**Os01g0777000 (Conserved oligomeric Golgi complex subunit 1) in Oryza sativa**

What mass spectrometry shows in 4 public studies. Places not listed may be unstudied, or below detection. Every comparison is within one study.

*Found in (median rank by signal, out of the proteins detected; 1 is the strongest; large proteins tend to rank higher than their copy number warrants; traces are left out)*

- shoot — rank 2000 of 4300 (1 study)
- shoot (Oryza sativa with Rhizoctonia solani) — rank 2300 of 4300 (1 study)
- leaf — rank 3100 of 7500 (3 studies, 2600 to 4300)
- seed — rank 3500 of 6000 (1 study)